Anionic metabolites of healthy mouse upper-arm skeletal muscle by negative-mode LC-MS

Bulk upper forelimb muscle from tumour-free mice was weighed, snap-frozen and extracted in cold methanol, acetonitrile and water. The extract was analysed by reversed-phase liquid chromatography with negative-mode mass spectrometry. These were healthy controls in a study of why skeletal muscle is a poor site for metastatic breast cancer cells.

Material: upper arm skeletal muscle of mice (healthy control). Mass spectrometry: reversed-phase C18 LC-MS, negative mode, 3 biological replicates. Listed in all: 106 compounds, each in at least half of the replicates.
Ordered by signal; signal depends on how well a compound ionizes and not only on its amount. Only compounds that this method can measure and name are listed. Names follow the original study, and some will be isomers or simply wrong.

1. Lactic acid
2. Creatine
3. Malic acid
4. Pyrophosphate
5. Pyruvic acid
6. Hexose phosphate
7. 2-Phosphoglyceric acid or 3-Phosphoglyceric acid
8. Palmitic acid
9. Glycerol 3-phosphate
10. Glucose
11. ADP-ribose
12. Fumaric acid
13. Succinic acid
14. Pentose phosphate
15. Phosphate
16. FA 18:2
17. Glyceraldehyde 3-phosphate or Dihydroxyacetone phosphate
18. Pantothenic acid
19. FA 18:1
20. Fructose 1,6-bisphosphate
21. Citric acid
22. Stearic acid
23. Erythrose 4-phosphate
24. FA 20:4
25. Creatinine
26. Docosahexaenoic acid
27. 3-Hydroxyisobutyric acid
28. FA 16:1
29. Myristic acid
30. ADP
31. FA 9:0
32. ATP
33. UDP-N-acetylglucosamine
34. Sugar alcohol
35. Phosphoenolpyruvic acid
36. FA 18:3
37. Decanoic acid
38. Hexanoic acid
39. 4-Hydroxyphenylacetic acid
40. 2-Hydroxyglutaric acid
41. Pantetheine 4'-phosphate
42. Docosapentaenoic acid
43. Adenylosuccinic acid
44. Acetoacetic acid
45. EPA
46. UDP-glucose
47. cis-Aconitic acid
48. Arabitol or Xylitol or Ribitol
49. 2-Oxoglutaric acid
50. Octanoic acid
51. N-Acetylneuraminic acid
52. 6-Phosphogluconic acid
53. Lauric acid
54. Maltose or Sucrose
55. CMP-N-acetylneuraminic acid
56. Itaconic acid
57. FAD
58. N-Glycolylneuraminic acid
59. Ribose
60. Dihomo-gamma-linolenic acid
61. CDP-ethanolamine
62. UDP
63. Quinolinic acid
64. UTP
65. 6-Phosphogluconolactone
66. Homovanillic acid
67. Cholesterol sulfate
68. Dimethylglycine
69. Valeric acid
70. FMN
71. UDP-glucuronic acid
72. FA 14:1
73. 2-Oxoglutaramic acid
74. Taurocholic acid
75. Pantetheine
76. Maltotriose
77. Prostaglandin G2
78. IDP
79. Dihydroxyoctadecanoic acid
80. Carbamoyl phosphate
81. Glucosamine 1-phosphate
82. 3-Fumarylpyruvic acid
83. 5-Hydroxyindoleacetic acid
84. gamma-Glutamyltaurine
85. CTP
86. ITP
87. 3-Phosphonooxypyruvic acid
88. Prostaglandin A2 or Prostaglandin B2
89. NAD+
90. 2',3'-Cyclic CMP
91. Anthranilic acid
92. N-Acetylleucine
93. 5'-Phosphoribosyl-N-formylglycinamide
94. FADH2
95. Sphinganine 1-phosphate
96. GDP
97. 1,3-Bisphosphoglyceric acid
98. CDP
99. Oxaloacetic acid
100. S1P
101. cAMP
102. NADP+
103. GTP
104. N-Acetylglucosamine
105. 3-Methyldioxyindole
106. Taurochenodeoxycholic acid or Tauroursodeoxycholic acid

Lactate dominates, followed by creatine, malate, pyrophosphate and pyruvate, a glycolytic signature typical of skeletal muscle. Part of the lactate likely forms between death and freezing. Glycolytic intermediates such as hexose phosphate and phosphoglycerate are also prominent.